Arabinofuranose-decorated xylanase probe pull-down from Clostridium thermocellum secretome

Proteins secreted by Clostridium thermocellum grown on cellobiose were reacted with a biotinylated, arabinofuranose-decorated cyclophellitol probe (4-Bio) or with DMSO, then enriched on streptavidin. The probe mimics arabinoxylan. It is meant to trap retaining xylanases that need an arabinose side chain for binding, such as arabinoxylan-specific GH5 enzymes.

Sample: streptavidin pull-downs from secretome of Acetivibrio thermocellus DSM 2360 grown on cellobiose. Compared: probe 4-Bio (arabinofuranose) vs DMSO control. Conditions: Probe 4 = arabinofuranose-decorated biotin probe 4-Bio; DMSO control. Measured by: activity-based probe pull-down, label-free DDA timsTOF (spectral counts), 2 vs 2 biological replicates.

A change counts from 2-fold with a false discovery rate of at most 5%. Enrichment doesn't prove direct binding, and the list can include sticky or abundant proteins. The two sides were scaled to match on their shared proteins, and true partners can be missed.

Of 66 proteins tested, 6 were enriched.

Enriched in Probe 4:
* Cthe_1838 Beta-xylanase | 35×

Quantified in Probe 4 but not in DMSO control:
* xynZ Endo-1,4-beta-xylanase Z | 2/2 replicates
* Cthe_0912 Beta-xylanase | 2/2 replicates
* Cthe_2193 Carbohydrate binding family 6 | 2/2 replicates
* Cthe_2590 Beta-xylanase | 2/2 replicates
* Cthe_3012 Carbohydrate binding family 6 | 2/2 replicates

Besides the GH10-type beta-xylanases and xylanase Z, two multidomain proteins annotated with family 6 carbohydrate-binding modules are captured. CBM6 modules are found in decorated-xylan-active enzymes of this organism.